**Rattus norvegicus Ints5 – Integrator complex subunit 5 [D3ZTW1]**

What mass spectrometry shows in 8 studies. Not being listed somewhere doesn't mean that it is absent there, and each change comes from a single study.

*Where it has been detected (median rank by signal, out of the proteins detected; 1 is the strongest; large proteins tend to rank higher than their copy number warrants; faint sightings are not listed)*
bone marrow mesenchymal stromal cells — rank 1300 of 7300 (1 study)
R28 cells — rank 1400 of 4200 (1 study)
NR8383 cells — rank 2000 of 6000 (1 study)
prostate — rank 1700 of 3900 (1 study)
INS-1E cells — rank 3000 of 10000 (1 study)
heart primordium — rank 3200 of 7200 (1 study)
primitive heart tube — rank 3400 of 7100 (1 study)
neurointermediate lobe of pituitary — rank 4600 of 6800 (1 study)
heart — rank 4700 of 6700 (1 study)

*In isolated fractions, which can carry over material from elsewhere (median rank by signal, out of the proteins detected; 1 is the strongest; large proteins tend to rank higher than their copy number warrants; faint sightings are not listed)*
INS-1E cells, nucleus — rank 1000 of 9300 (1 study)
INS-1E cells, membranes — rank 1900 of 9300 (1 study)

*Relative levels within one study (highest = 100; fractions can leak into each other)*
fractions of INS-1E cells: nucleus 100, membranes 29, whole 16, cytoplasm 2

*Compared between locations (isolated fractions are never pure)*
Rattus norvegicus INS-1E cells; cytoplasm vs total lysate: 11x lower (n=3)
Rattus norvegicus INS-1E cells; nucleus vs total lysate: 5.8x higher (n=3)